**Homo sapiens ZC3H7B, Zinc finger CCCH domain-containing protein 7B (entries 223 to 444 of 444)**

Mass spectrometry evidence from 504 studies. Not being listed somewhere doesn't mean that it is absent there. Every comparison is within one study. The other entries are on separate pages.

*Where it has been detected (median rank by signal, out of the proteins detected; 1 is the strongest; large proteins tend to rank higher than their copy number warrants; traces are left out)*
bronchial epithelial cells: rank 3200 of 5500 (1 study)
A549 cells (Homo sapiens with Influenza B virus): rank 3200 of 5300 (1 study)
HepG2 cells: rank 3800 of 7800 (11 studies, middle half 3500 to 4300)
Calu-3 cells: rank 3700 of 7400 (2 studies, 3300 to 4200)
LX-2 cells: rank 3700 of 7300 (2 studies, 3600 to 3900)
Burkitt lymphoma tumor: rank 3100 of 4900 (1 study)
cancer cell lines: rank 3700 of 6900 (2 studies, 3000 to 4300)
brain organoids (Homo sapiens with Oropouche virus): rank 3200 of 5200 (1 study)
Flp-In 293 cells: rank 3800 of 7700 (1 study)
A673 cells: rank 3400 of 5900 (2 studies, 3200 to 3600)
medulloblastoma tumor: rank 4100 of 8300 (1 study)
Panc-1 cells: rank 3600 of 6600 (5 studies, 2800 to 4400)
keratinocytes: rank 2900 of 4200 (1 study)
melanoma: rank 3900 of 7400 (2 studies, 2800 to 4900)
DU145 cells: rank 3500 of 6200 (2 studies, 3500 to 3600)
HMy2.C1R cells: rank 4000 of 7700 (1 study)
hESC-derived organoids: rank 3800 of 7200 (1 study)
medulloblastoma: rank 4000 of 7700 (2 studies, 3900 to 4000)
WM239A cells: rank 3800 of 7200 (1 study)
neurons: rank 3400 of 5800 (1 study)
SNU-387 cells: rank 3600 of 6300 (2 studies, 2300 to 4900)
Caco-2 cells: rank 3900 of 7400 (1 study)
JeKo-1 cells: rank 3400 of 5500 (1 study)
Caco-2 cells (Homo sapiens with Severe acute respiratory syndrome coronavirus 2): rank 4000 of 7400 (1 study)
pericytes: rank 3700 of 6500 (1 study)
MV4-11 cells: rank 4000 of 7400 (3 studies, 3800 to 5100)
QBI-293 cells: rank 3800 of 7000 (1 study)
HAP1 cells: rank 3900 of 7100 (10 studies, middle half 3300 to 4100)
kidney: rank 3700 of 6400 (1 study)
HPAC cells: rank 3600 of 6100 (1 study)
H441 cells: rank 4100 of 7700 (2 studies, 3800 to 4400)
hepatocytes: rank 3300 of 5100 (1 study)
ES-2 cells: rank 3200 of 4800 (1 study)
cerebral organoids: rank 4000 of 7500 (3 studies, 1900 to 4700)
liver sinusoidal endothelial cells: rank 3900 of 6800 (1 study)
SH-SY5Y cells: rank 4100 of 7500 (9 studies, middle half 3700 to 4300)
MDA-MB-231-LM2 cells: rank 3500 of 5600 (1 study)
KM12SM cells: rank 3800 of 6700 (1 study)
metastatic pancreatic ductal adenocarcinoma tumor: rank 3900 of 7000 (1 study)
22Rv1 cells: rank 4000 of 7300 (1 study)
HEK293 Flp-In cells: rank 4300 of 8400 (1 study)
double-positive cells: rank 3600 of 5800 (1 study)
U1 cells (Homo sapiens with Human immunodeficiency virus 1): rank 3800 of 6400 (1 study)
U937 cells: rank 3800 of 6400 (3 studies, 2000 to 4200)
MCF7 cells: rank 4000 of 7200 (13 studies, middle half 3300 to 4700)
Ewing sarcoma xenograft tumors (Homo sapiens with Mus musculus): rank 3500 of 5600 (1 study)
organotypic epidermis: rank 3900 of 6700 (1 study)
A375 cells: rank 4300 of 8000 (4 studies, 3100 to 5200)
NCI-H660 cells: rank 4600 of 9500 (1 study)
pelvis bone marrow: rank 3500 of 5500 (1 study)
DAOY cells: rank 4000 of 7000 (1 study)
Ramos cells: rank 3900 of 6700 (2 studies, 3400 to 4400)
MDA-MB-468 cells: rank 4300 of 8200 (2 studies, 3800 to 4900)
iPSC-derived macrophages: rank 4600 of 9100 (1 study)
NIH:OVCAR-3 cells: rank 3400 of 4900 (1 study)
NCI-H2030 cells: rank 3800 of 6200 (1 study)
VCaP cells: rank 4100 of 7100 (1 study)
SK-MEL-147 cells: rank 4300 of 8000 (1 study)
OECM-1 cells: rank 3900 of 6700 (1 study)
LS1034 cells: rank 4300 of 7900 (1 study)
BT-549 cells: rank 4100 of 7200 (2 studies, 3500 to 4700)
VL-17A cells: rank 3800 of 6100 (1 study)
A549 cells: rank 4200 of 7500 (14 studies, middle half 3200 to 4500)
H460 cells: rank 3900 of 6500 (1 study)
A431 cells: rank 4300 of 8000 (2 studies, 3900 to 4800)
pericytes (Homo sapiens with Human immunodeficiency virus 1 with Severe acute respiratory syndrome coronavirus 2): rank 3900 of 6500 (1 study)
iPSC-derived midbrain dopaminergic neurons: rank 4000 of 6800 (2 studies, 3900 to 4100)
KM12C cells: rank 4000 of 6800 (1 study)
pancreatic cancer cells: rank 4100 of 7000 (2 studies, 3800 to 4400)
pericytes (Homo sapiens with Severe acute respiratory syndrome coronavirus 2): rank 3900 of 6500 (1 study)
MIA PaCa-2 cells: rank 4100 of 6900 (4 studies, 2600 to 5700)
CD8+ CAR-T cells: rank 3900 of 6400 (1 study)
hepatic stellate cells: rank 3900 of 6400 (1 study)
H4 cells: rank 3500 of 5100 (1 study)
iPSC-derived myoblasts: rank 3700 of 5700 (1 study)
KBM-7 cells: rank 4300 of 7500 (1 study)
cortical organoids: rank 3800 of 6100 (1 study)
IGROV1 cells: rank 3600 of 5200 (1 study)
iPSC-derived dopaminergic neurons: rank 4700 of 8800 (1 study)
BLM cells: rank 4400 of 7700 (1 study)
valve interstitial cells: rank 4400 of 7600 (1 study)
HEL cells: rank 3700 of 5500 (1 study)
pancreatic tumor: rank 4600 of 8200 (2 studies, 4000 to 5200)
SD-1 cells: rank 3800 of 5700 (1 study)
breast tumor: rank 3900 of 5800 (2 studies, 3400 to 4300)
colorectal tumor: rank 5100 of 10000 (1 study)
SCaBER cells: rank 3700 of 5400 (1 study)
induced hepatocytes: rank 3900 of 5900 (1 study)
SW620 cells: rank 4200 of 6800 (3 studies, 3900 to 4500)
synovial fibroblasts: rank 4000 of 6000 (1 study)
AsPC-1 cells: rank 4200 of 6700 (1 study)
pancreatic neuroendocrine neoplasm: rank 4300 of 7000 (1 study)
SK-BR-3 cells: rank 3900 of 5700 (2 studies, 3800 to 4000)
lung adenocarcinoma cells: rank 4400 of 7100 (2 studies, 3100 to 5700)
AML cells: rank 3900 of 5700 (1 study)
IMR-90 cells: rank 4500 of 7500 (1 study)
proximal tubular epithelial cells: rank 4200 of 6400 (1 study)
PL-21 cells: rank 4000 of 5700 (1 study)
PSN1 cells: rank 4900 of 8900 (1 study)
NCI-H1975 cells: rank 4700 of 7900 (1 study)
cultured cancer cells: rank 4800 of 8300 (1 study)
CD34+ hematopoietic stem/progenitor cells: rank 4400 of 7000 (1 study)
SK-N-BE(2) cells: rank 4300 of 6800 (2 studies, 3500 to 5200)
LNCaP cells: rank 4300 of 6700 (3 studies, 4300 to 4500)
esophagus: rank 4100 of 6000 (1 study)
lung tumor: rank 4400 of 6800 (2 studies, 4100 to 4600)
MCF7 and T47D cells: rank 4600 of 7400 (1 study)
PC-3 cells: rank 4400 of 6900 (5 studies, 3400 to 4900)
EBC-1 cells: rank 4500 of 7100 (1 study)
prostate cancer organoids: rank 4500 of 7100 (1 study)
SW480 cells: rank 4800 of 7900 (5 studies, 3200 to 5600)
GAMG cells: rank 4500 of 7000 (2 studies, 3900 to 5100)
cultured adipocytes: rank 4200 of 6000 (1 study)
head and neck squamous cell carcinoma tumor: rank 5200 of 9200 (1 study)
SU.86.86 cells: rank 4800 of 7900 (1 study)
prostate cancer cells: rank 5400 of 9600 (1 study)
colon organoids: rank 4700 of 7500 (1 study)
MEG-01 cells: rank 4700 of 7400 (1 study)
kidney tubulointerstitium: rank 4700 of 6800 (1 study)
synovial membrane: rank 4800 of 7000 (1 study)
mammary xenograft tumor (Homo sapiens with Mus musculus): rank 5200 of 8100 (1 study)
Merkel cell carcinoma xenograft tumor (Homo sapiens with Mus musculus): rank 6100 of 11000 (1 study)
Mast97 cells: rank 5500 of 8700 (1 study)
mobilized peripheral blood CD34+ cells: rank 5700 of 8300 (1 study)
TT cells: rank 5700 of 8100 (1 study)
ovarian tumor: rank 6000 of 8900 (1 study)

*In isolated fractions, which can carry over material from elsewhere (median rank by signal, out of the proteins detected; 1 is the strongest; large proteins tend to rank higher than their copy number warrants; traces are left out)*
fibroblasts, organelles (Homo sapiens with Murine respirovirus): rank 420 of 6700 (1 study)
fibroblasts, organelles: rank 440 of 6700 (1 study)
HEK293F cells, sucrose cushion pellet: rank 540 of 2000 (1 study)
fibroblasts, nucleus: rank 1200 of 6600 (1 study)
fibroblasts, nucleus (Homo sapiens with Murine respirovirus): rank 1300 of 6600 (1 study)
angular gyrus, sarkosyl-insoluble fraction: rank 1600 of 7500 (1 study)
fibroblasts, cytosol: rank 1700 of 6100 (1 study)
fibroblasts, cytosol (Homo sapiens with Murine respirovirus): rank 1700 of 5900 (1 study)

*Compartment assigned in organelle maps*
ribosome (UniProt gives nucleus): Flp-In 293 cells, U2OS cells, iNeurons
high-density nucleosol, including ribosome: HCC827 cells, MCF7 cells, NCI-H322 cells, U251 cells

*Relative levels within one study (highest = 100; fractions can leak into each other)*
induced pluripotent stem cells 100, HT-29 cells 56, RKO cells 44
SH-4 cells 100, SK-MEL-1 cells 93, RPMI-7951 cells 58, G-361 cells 50, down to A375 cells 39
HUVEC 100, iPSC-derived endothelial cells 75, induced pluripotent stem cells 34
RPE1 cells 100, U2OS cells 63, HCT116 cells 58, HEK293T cells 49
SK-MEL-2 cells 100, LPS141 cells 88, SK-MEL-147 cells 76, NCI-H2030 cells 75, down to Jurkat cells 31
Panc 10.05 cells 100, SW1990 cells 73, MIA PaCa-2 cells 66, HPAC cells 35, down to AsPC-1 cells 26

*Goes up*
primary B cells isolated from human peripheral blood and cultured; EBV infection (2 days) vs uninfected: 1.4-fold (n=3)
primary B cells isolated from human peripheral blood and cultured; EBV infection (4 days) vs uninfected: 1.3-fold (n=3)
surgically resected breast tissue from patients with triple-negative breast cancer; triple-negative breast tumor vs matched adjacent non-tumor tissue: 1.7-fold (n=9)
human hiPSC-derived Ngn2-induced neurons vs human hiPSCs; Ngn2-induced neurons (18 days) vs hiPSCs: 1.6-fold (n=2)
human iPSC-derived endothelial cells vs human induced pluripotent stem cells; iPSC-derived endothelial cells (day 21) vs undifferentiated iPSCs: 2.3-fold (n=3)
human JeKo-1 mantle cell lymphoma cells with CRISPR activation; CTL019 CAR-T cells (3 days) vs no CAR-T cells, non-targeting control: 1.6-fold (n=3)
human PC3 prostate cancer cells vs human RWPE-1 benign prostate epithelial cells; PC3 prostate cancer cells vs benign RWPE-1 cells, both in MEM: 2.2-fold (n=3)
human SH-SY5Y neuroblastoma cells; differentiated vs undifferentiated, wild type: 1.7-fold (n=3)
human SH-SY5Y neuroblastoma cells; retinoic acid then retinoic acid plus TPA in 10% FBS for 6 days vs undifferentiated: 1.6-fold (n=3)
human SH-SY5Y neuroblastoma cells; retinoic acid then retinoic acid plus TPA in 3% FBS for 6 days vs undifferentiated: 1.7-fold (n=3)
human SK-N-BE2 neuroblastoma cells; VZV infection (22 h) vs uninfected: 1.8-fold (n=4)

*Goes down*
10-week cortical organoids differentiated from human induced pluripotent stem cells vs human induced pluripotent stem cells (UCLiOO017-A-1 line); cortical organoids (BrainPhys medium) vs undifferentiated iPSCs: 1.6-fold (n=3)
human neocortex-derived neuroepithelial stem cell cultures; 60 days of differentiation vs undifferentiated stem cells: 1.9-fold (n=3)
human neocortex-derived neuroepithelial stem cell cultures; 90 days of differentiation vs undifferentiated stem cells: 1.9-fold (n=3)
human neocortex-derived neuroepithelial stem cell cultures; 120 days of differentiation vs undifferentiated stem cells: 1.6-fold (n=2)
FACS-sorted erythroid cells from in vitro differentiation of human CD34+ hematopoietic stem and progenitor cells; orthochromatic stage vs polychromatophilic stage: quantified only in Poly (n=4)
patient-derived GNS166 glioma stem cells cultured as adherent neural stem cell cultures; 5 µM FRB44 vs untreated: 2.3-fold (n=4)
patient-derived GNS166 glioma stem cells cultured as adherent neural stem cell cultures; 5 µM FRB56 vs untreated: 2.6-fold (n=4)
human HAP1 cells; USP18 knockout vs wild type, both treated with IFN: quantified only in WT + IFN (n=3)
human HAP1 cells; IFNα2a vs untreated, in USP18 knockout: quantified only in KO (n=3)
human hematopoietic stem cells cultured ex vivo; day 11 vs day 7 of culture: 3.8-fold (n=4)
human HFF-1 foreskin fibroblasts; HCMV infection (72 h) vs mock, in wild-type cells: 1.7-fold (n=4)
human HFF-1 foreskin fibroblasts; HCMV infection (72 h) vs mock, in ZAP knockout cells: 2.1-fold (n=4)
H9 human embryonic stem cells differentiating into induced neurons by NGN2 induction; day 2 vs day 0 of neuronal differentiation: 1.4-fold (n=2)
H9 human embryonic stem cells differentiating into induced neurons by NGN2 induction; day 4 vs day 0 of neuronal differentiation: 1.3-fold (n=2)
H9 human embryonic stem cells differentiating into induced neurons by NGN2 induction; day 8 vs day 0 of neuronal differentiation: 1.3-fold (n=2)
H9 human embryonic stem cells differentiating into induced neurons by NGN2 induction; day 10 vs day 0 of neuronal differentiation: 1.5-fold (n=2)
human iPSC-derived cardiomyocytes; day 60 vs day 5 of maturation, wild type: 2.9-fold (n=3)
human KOLF2.1J iPSCs differentiated into neurons in culture; day 28 of neuronal differentiation vs undifferentiated iPSCs: 1.7-fold (n=5)
human NGN3-inducible iPSC-derived neurons (NGN3m line) differentiated in culture; day 5 vs day 0 of doxycycline-induced NGN3 differentiation: 1.5-fold (n=3)
human Ff-I01 iPSCs differentiated into hepatocyte-like cells in 2D culture; day 4 of differentiation vs day 0 iPSCs: 1.4-fold (n=2)
human Ff-I01 iPSCs differentiated into hepatocyte-like cells in 2D culture; day 7 of differentiation vs day 0 iPSCs: 1.4-fold (n=3)
human K029A melanoma cells; chronic BRAF-inhibitor resistant vs parental, both DMSO-treated: 1.7-fold (n=3)
fresh-frozen tumour tissue from patients with liver or bile duct cancers; hepatocellular carcinoma vs intrahepatic cholangiocarcinoma on normal liver: 3.2-fold (n=6)
human MCF7 breast cancer cells; STARD7 shRNA knockdown vs control shRNA: 3.6-fold (n=3)
human PANC-1 pancreatic cancer cells; RMC-7977 (168 h) vs DMSO: 1.6-fold (n=3)
human PC3 cells; compound T (48 h) vs DMSO: 1.5-fold (n=3)
DNA-cross-linked proteins purified (PxP) from human RPE1 cells; 6 h recovery vs no recovery after 1.75 mM formaldehyde, wild type: 2.7-fold (n=3)
human SUM159 breast cancer cells; MZ1-resistant vs parental: 2.1-fold (n=4)
human U251 glioblastoma cells under continuous temozolomide treatment; temozolomide for 6 days vs untreated: 1.8-fold (n=5)
tissue-engineered human veins; reconditioning with whole blood vs decellularized: 1.3-fold (n=15)

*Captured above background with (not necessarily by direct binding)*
streptavidin pull-downs of biotinylated proteins from human cells with doxycycline-inducible TurboID fusions; RAF1 catalytic domain-TurboID vs GFP-TurboID, both in full medium: 2.7-fold (n=3)
anti-EZH2 pull-downs from human DIPG007 diffuse midline glioma cells vs anti-IgG control pull-downs from human DIPG007 diffuse midline glioma cells; EZH2 pull-down vs IgG control: 5-fold (n=3)
lncRNA RAP-MS pull-downs from human foreskin fibroblasts lytically infected with HCMV Toledo; RNA1.2 sense probe vs antisense probe: quantified only in RNA1.2 sense (n=2)
lncRNA RAP-MS pull-downs from human foreskin fibroblasts lytically infected with HCMV Toledo; RNA4.9 sense probe vs antisense probe: quantified only in RNA4.9 sense (n=2)
anti-HA pull-downs from human HEK293 cells; CPOX-HA pull-down vs mock: quantified only in CPOX-HA (n=4)
streptavidin pull-downs of APEX2-labelled proteins from doxycycline-induced human HEK293T cells expressing APEX2 fusion constructs; wild-type TTP-APEX2 pull-down vs GFP-APEX2 control: 2.1-fold (n=3)
streptavidin pull-downs from human cells with doxycycline-induced NRAS Q61R expression after 14 days of senescence induction; 673A-MA probe pull-down vs DMSO no-probe control: quantified only in 673A-MA probe (n=4)
nucleic acid affinity pull-downs from lysates of human THP-1 cells; 5' triphosphate ssRNA vs 5' hydroxyl ssRNA: quantified only in ssRNA-PPP (n=3)

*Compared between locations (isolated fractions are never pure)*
Homo sapiens; cancer-associated fibroblasts vs cancer cell lines: 2.5-fold higher (n=3)
Homo sapiens; fibroblasts vs iPSCs: 1.3-fold higher (n=3)
Homo sapiens; foreskin fibroblasts vs H9 embryonic stem cells: 1.6-fold higher (n=3)
Homo sapiens; HT-29 cells vs iPSCs: 1.7-fold lower (n=3)
Homo sapiens; HUVECs vs iPSCs: 2.8-fold higher (n=3)
Homo sapiens; RKO cells vs iPSCs: 2.2-fold lower (n=3)

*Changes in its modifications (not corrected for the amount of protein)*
K374 acetylation (Q9UGR2): human HAP1 cells; catalytically inactive HDAC3 transgene vs wild type: 2.2-fold higher (n=3)
K374 acetylation (Q9UGR2): human HAP1 cells; HDAC3 knockout with catalytically inactive HDAC3 vs wild type: 1.7-fold higher (n=3)
K906 acetylation (Q9UGR2): human JJN3 multiple myeloma cells; KANSL2 knockout vs wild type: 2-fold higher (n=4)
S217 phosphorylation (Q9UGR2): human cardiac myocytes (HCM) in culture; 10% serum (10 min) vs untreated: 130-fold lower (n=4)
S217 phosphorylation (Q9UGR2): human DLD-1 cells; 10% serum (10 min) vs untreated: 470-fold lower (n=4)
S217 phosphorylation (Q9UGR2): human HaCaT cells; 10% serum (10 min) vs untreated: 32-fold lower (n=4)
S217 phosphorylation (Q9UGR2): human HCT116 cells; Salmonella infection for 2 h vs 30 min: 1.6-fold lower (n=3)
S217 phosphorylation (Q9UGR2): human MIA PaCa-2 cells; 10% serum (10 min) vs untreated: 110-fold lower (n=4)
S217 phosphorylation (Q9UGR2): human ML-1 cells; 10% serum (10 min) vs untreated: 150-fold lower (n=4)
S217 phosphorylation (Q9UGR2): human WM239a melanoma cells stably expressing BRAF V600E; trametinib (1 µM, 2 h) vs DMSO: 2.6-fold higher (n=4)
S364 phosphorylation (Q9UGR2): human retinal pigment epithelial cells; okadaic acid vs untreated: 2-fold higher (n=3)
S364 phosphorylation (Q9UGR2): human RPE1 epithelial cells; DYRK1B-SFB overexpression (doxycycline, 36 h) vs DYRK1B control line: 1.7-fold lower (n=2)
S371 phosphorylation (Q9UGR2): human ML-1 cells; 10% serum (10 min) vs untreated: 2.2-fold higher (n=4)
S399 phosphorylation (Q9UGR2): human cardiac myocytes (HCM) in culture; 10% serum (10 min) vs untreated: 2.7-fold lower (n=4)
S399 phosphorylation (Q9UGR2): human HaCaT cells; 10% serum (10 min) vs untreated: 1.5-fold lower (n=4)
S399 phosphorylation (Q9UGR2): human OVCAR5 ovarian cancer cells; cisplatin for 24 h vs untreated, V5 control cells: 3.4-fold lower (n=4)
S399 phosphorylation (Q9UGR2): human OVCAR5 ovarian cancer cells; cisplatin for 24 h vs untreated, V5-CT45 cells: quantified only in CT45 untreated (n=4)
S399 phosphorylation (Q9UGR2): human skin-derived mast cells cultured from skin; SCF (30 min) vs untreated: 2.1-fold lower (n=3)
S399 phosphorylation (Q9UGR2): human skin-derived mast cells cultured from foreskin tissue; SCF (30 min) vs untreated: 2.1-fold lower (n=3)
T224 phosphorylation (Q9UGR2): human DLD-1 cells; 10% serum (10 min) vs untreated: 1.9-fold higher (n=4)
T224 phosphorylation (Q9UGR2): human HaCaT cells; 10% serum (10 min) vs untreated: 3.2-fold higher (n=4)
T224 phosphorylation (Q9UGR2): human HCT116 cells; Salmonella infection for 2 h vs 30 min: 1.6-fold lower (n=3)
T224 phosphorylation (Q9UGR2): human ML-1 cells; 10% serum (10 min) vs untreated: 2.2-fold higher (n=4)
T224 phosphorylation (Q9UGR2): human WM239a melanoma cells stably expressing BRAF V600E; trametinib (1 µM, 2 h) vs DMSO: 12-fold lower (n=4)
T224 phosphorylation (Q9UGR2): human WM239a melanoma cells stably transfected with empty vector; 100 nM trametinib (2 h) vs DMSO: 8.1-fold lower (n=4)